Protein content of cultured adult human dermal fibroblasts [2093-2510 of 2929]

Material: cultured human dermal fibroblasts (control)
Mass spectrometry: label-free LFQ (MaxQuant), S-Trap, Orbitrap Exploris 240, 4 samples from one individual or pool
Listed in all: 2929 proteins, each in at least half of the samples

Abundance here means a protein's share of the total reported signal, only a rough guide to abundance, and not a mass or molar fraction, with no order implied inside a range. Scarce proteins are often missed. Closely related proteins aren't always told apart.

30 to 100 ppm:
ABCB6
ABCB7
ABCD1
ABCF1
ABI1
ACAD11
ACBD5
ACIN1
ACO1
ACOT8
ACOX2
ACTR10
ADAM9
ADAMTS1
ADSL
ADSS2
ALG8
ANKRD13A
ANP32E
AP3S1
ARFIP1
ARHGAP17
ARHGEF2
ARL6IP1
ARMC10
ARMT1
ASCC3
ATP11C
BAX
BCAT2
BIN1
BLMH
BLVRA
BNIP1
BPNT1
C11orf68
CAB39
CALHM2
CARHSP1
CARS2
CD99
CDC42BPB
CDH13
CDK4
CEPT1
CHST14
CLCN3
CLN5
CLN6
CLPP
CLPX
CLTA
CNTNAP1
COPS7A
COX5A
CPNE7
CPSF7
CPT2
CSNK2A2
CSTF3
CTPS1
CTR9
CUL1
CUL3
CUL4A
CYBA
CYRIB
DAGLB
DAP3
DAPK3
DCPS
DCTN4
DDX23
DDX46
DENR
DERA
DHCR7
DHX29
DIAPH1
DKC1
DNAJB12
DNAJB6/DNAJB8
DNAJC16
DNAJC25
DRAP1
ECM1
ECPAS
EDEM3
EFR3A
EIF2B1
EIF4G3
ELAC2
ELMO2
EPS15
EPS8
ERAP2
ERBIN
ERC1
EXOC1
EXOC3
EXOC4
EXOC5
EXOC7
EXOSC4
FAHD2A
FAM20B
FAM50A
FDFT1
FKBP15
FLII
FRMD6
FUNDC2
FUT8
GALNT10
GAS6
GBP1
GGCX
GK/GK3
GLOD4
GMFB
GMPPB
GMPR2
GNG12
GNPDA1
GOLGA7
GOLPH3
GOSR1
GPC6
GPR107
GPR176
GPX1
GRSF1
GUK1
HAT1
HCCS
HEXIM1
HGSNAT
HNRNPLL
HOOK3
HSD3B7
HSPA12A
HSPG2
HTATIP2
HTATSF1
HTRA2
IL6ST
INTS11
IPO8
IPO9
IRF2BPL
IST1
ITFG1
JAK1
KDM1A
KGD4
KIAA2013
KRT6A
LBR
LDLR
LEMD3
LHFPL2
LIN7C/LIN7A
LPGAT1
LRP10
LRRC8A
LSG1
LSM2
LSM6
LUZP1
MAGOH
MAIP1
MAP2K1
MAP3K20
MBOAT2
MCM4
MCM5
MICAL2
MICU2
MRPL13
MRPL14
MRPL16
MRPL19
MRPL2
MRPL27
MRPL3
MRPL9
MRPS15
MRPS17
MRPS2
MRPS25
MRPS27
MRPS30
MRPS31
MRPS5
MRPS9
MSMO1
MXRA5
MYG1
NAE1
NAXE
NCS1
NDUFAF4
NDUFB8
NECAP2
NECTIN3
NEK9
NFASC
NFS1
NOMO1
NOP2
NOP58
NPEPL1
NRDC
NT5DC2
NUCKS1
NUDT19
NUP133
NUP205
NUP43
NUP54
OGT
ORMDL1
ORMDL3
PANX1
PARP1
PAWR
PBDC1
PC
PCDHGB7/PCDHGB4/PCDHGA8/…
PDCD4
PDP1
PDS5B
PDXDC1
PEAK1
PGAM5
PGM2
PHLDB1
PIGU
PLA2G4A
PLAA
PLCD1
PLCD3
PLEKHO2
PML
PMM2
POGLUT2
POLR2B
PPIH
PPP2R5D
PPP2R5E
PPP3R1
PRKACB
PRKRA
PRPF4
PRPS2
PRPSAP1
PRRC2C
PSMD9
PTPN11
PTPRG
PTPRM/PTPRT
PTPRS
PURB
QKI
RAB12
RAB27A
RAB29
RAB3GAP1
RAB3GAP2
RANBP3
RAP1GDS1
RBM39
RETREG2
RHOC
RHOT2
RNF170
ROCK1
RPA3
RPP30
RRM1
RTCA
RTN2
RUFY1
SAMHD1
SAR1B
SCIN
SCO2
SEC24B
SEH1L
SELENBP1
SELENOF
SEMA3C
SEPHS1
SEPTIN10
SF3B6
SH3GLB1
SH3KBP1
SLC1A4
SLC25A10
SLC25A13
SLC25A17
SLC27A4
SLC2A3/SLC2A14
SLC30A6
SLC8A1
SLFN5
SLK
SMAP
SMARCA2/SMARCA4
SMARCC2
SMU1
SNRNP40
SNX17
SNX27
SORBS3
SPATS2L
SPG21
SPNS1
SPR
SPRYD4
SRC
SRSF9
STAM2
STUB1
SUPT5H
TACO1
TAP2
TBCD
TCF25
TEX264
TGFBR2
TGFBR3
THUMPD1
TIPRL
TK2
TMEM200A
TMEM59
TMEM97
TMOD3
TOP1
TP53BP1
TRIP12
TRIP13
TRPM4
TSG101
TTC1
TTC39C
TVP23B/TVP23C
TXNRD2
UACA
UBA3
UBE2I
UBE2K
UBE2Z
UBE4A
UGGT2
UNC45A
USP39
USP9X
UXS1
VBP1
VPS18
VPS26B
VPS33A
VPS35L
WASF2
WASH3P/WASH2P/WASHC1/…
WASHC4
WDR26
WDR77
YARS2
YME1L1
YTHDF2
ZC3H15

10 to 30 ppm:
ABAT
ACAT2
AFAP1
AIFM2
BYSL
CCDC6
CCPG1
COMMD3
COPG2
CSNK1A1/CSNK1A1L
DBT
DIS3
DNM1
EPS8L2
EXOC8
FMN2
GOLM1
HAGH
HBS1L
IWS1
KRT18
ME1
MOB4
MRRF
NDUFC2
NIT1
NOC2L
PARP4
PLCB3
PLXNA1
PODN
PPP4C
PSEN1/PSEN2
RABGAP1
RARS2
RINT1
RIPK1
SHOC2
SMC3
SUMF1
TBC1D20
TNC
UROD
USP15